# Ddx19b – RNA helicase, Mus musculus

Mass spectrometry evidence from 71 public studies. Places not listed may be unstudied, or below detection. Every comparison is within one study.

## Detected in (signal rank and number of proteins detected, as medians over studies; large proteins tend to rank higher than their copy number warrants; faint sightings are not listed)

* hematopoietic progenitor cells [rank 980 of 6600 (1 study)]
* reticulocytes [rank 650 of 2000 (1 study)]
* pancreatic islets [rank 1500 of 7000 (2 studies, 1500 to 1600)]
* MIN6 cells [rank 1700 of 8300 (1 study)]
* muscle [rank 1100 of 3500 (1 study)]
* midbrain [rank 1500 of 5100 (1 study)]
* Th2 cells [rank 2100 of 7200 (2 studies, 740 to 3500)]
* quadriceps muscle [rank 1700 of 4000 (1 study)]
* CD8+ T cells [rank 2500 of 6600 (4 studies, 1300 to 3800)]
* spinal cord [rank 1800 of 3300 (1 study)]
* activated B cells [rank 2700 of 7800 (2 studies, 1200 to 4300)]
* oocytes [rank 1900 of 3700 (2 studies, 92 to 3800)]
* striatum [rank 2300 of 4900 (4 studies, 1500 to 2600)]
* embryonic stem cells [rank 2700 of 6000 (4 studies, 2000 to 3200)]
* prefrontal cortex [rank 2600 of 5500 (2 studies, 2400 to 2700)]
* glomerulus [rank 2300 of 4200 (1 study)]
* cortex [rank 2400 of 4200 (1 study)]
* hippocampus [rank 3200 of 7300 (5 studies, 1700 to 5200)]
* liver [rank 3300 of 7200 (6 studies, 2000 to 5300)]
* brain [rank 3100 of 5900 (8 studies, middle half 2100 to 3700)]
* retinal progenitor cells [rank 3000 of 4700 (1 study)]
* cytotoxic T cells [rank 3800 of 6800 (3 studies, 3600 to 4700)]
* B cells [rank 4200 of 7500 (1 study)]
* cortical neurons [rank 4600 of 8600 (1 study)]
* neural progenitor cells [rank 3900 of 6300 (1 study)]
* NSC-34 cells [rank 4000 of 6300 (1 study)]
* N9 microglia [rank 4100 of 6300 (1 study)]
* lymph node T cells [rank 4700 of 7000 (1 study)]
* cortical astrocytes [rank 4500 of 6500 (1 study)]
* lung [rank 5100 of 7900 (1 study)]
* hippocampal neurons [rank 5200 of 8000 (1 study)]
* CD4+ T cells [rank 5000 of 7400 (2 studies, 4800 to 5200)]
* IMG microglial cells [rank 5100 of 7300 (1 study)]
* kidney [rank 6300 of 11000 (1 study)]
* blood progenitor cells [rank 5800 of 8300 (1 study)]
* primary neurons [rank 6100 of 9200 (1 study)]

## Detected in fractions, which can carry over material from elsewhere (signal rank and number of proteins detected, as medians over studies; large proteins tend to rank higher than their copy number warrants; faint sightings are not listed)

* liver, post-nuclear supernatant [rank 720 of 3800 (1 study)]
* brain, pericentric heterochromatin [rank 710 of 2800 (1 study)]
* liver, nucleus [rank 750 of 2800 (1 study)]

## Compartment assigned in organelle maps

* cytoplasm [liver]

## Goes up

* B cells purified from lymph nodes of adult C57BL/6 mice | anti-IgM + IL-4 (40 h) vs naive | 1.6x (n=3)
* mouse embryonic stem cell-derived gastruloids | 72 h vs 0 h | 1.8x (n=3)
* mouse embryonic stem cell-derived gastruloids | 96 h vs 0 h | 1.5x (n=3)
* cultured primary mouse mast cells | IgE and IL-4 vs untreated | 1.5x (n=4)
* sorted blood reticulocytes of mice | Ube2h conditional knockout (Vav1-Cre) vs wild type | 1.3x (n=3)
* sorted blood reticulocytes of mice | Maea conditional knockout (Vav1-Cre) vs wild type | 1.4x (n=2)

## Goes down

* primary B cells from mouse lymph nodes | activated vs naive | 2.5x (n=3)
* primary cortical neurons cultured from E16.5 C57BL/6 mouse embryos | NMDA-induced chemical LTD vs untreated | 1.4x (n=4)
* mouse embryonic fibroblasts and early iPSC colonies during reprogramming with Yamanaka factors | CYLD-deficient vs wild-type, day 3 of reprogramming | quantified only in WT day 3 (n=3)
* mouse embryonic fibroblasts and early iPSC colonies during reprogramming with Yamanaka factors | CYLD-deficient vs wild-type, day 4 of reprogramming | quantified only in WT day 4 (n=3)
* cultured primary mouse mast cells | IL-4 and IL-33 vs untreated | 1.7x (n=4)
* cultured primary mouse mast cells | IgE, IL-4 and IL-33 vs untreated | 1.8x (n=4)

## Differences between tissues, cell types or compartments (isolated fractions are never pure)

* Mus musculus | kidney vs brain | 1.7x lower (n=2)

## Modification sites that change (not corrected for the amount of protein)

* S75 phosphorylation (Q8BZY3): mouse embryonic fibroblast lysate immobilized on beads, on-bead in vitro kinase assay | wild-type ULK1 vs kinase-dead ULK1 | 5.4x higher (n=3)
* S85 phosphorylation (Q8R3C7): mouse Ba/F3 pro-B cells expressing JAK2 | JAK2 V617F vs wild-type JAK2, both untreated | quantified only in WT untreated (n=4)
* S85 phosphorylation (Q8R3C7): mouse Ba/F3 pro-B cells expressing JAK2 | EPO vs untreated, wild-type JAK2 | 1.7x lower (n=4)
* S85 phosphorylation (Q8R3C7): mouse Ba/F3 pro-B cells expressing JAK2 | ruxolitinib and EPO vs EPO alone, wild-type JAK2 | 1.6x higher (n=4)
* S86 phosphorylation (Q8R3C7): mouse Ba/F3 pro-B cells expressing JAK2 | EPO vs untreated, wild-type JAK2 | 5.2x higher (n=4)
* S86 phosphorylation (Q8R3C7): mouse Ba/F3 pro-B cells expressing JAK2 V617F | Ybx1 shRNA knockdown vs non-targeting shRNA | 1.7x lower (n=4)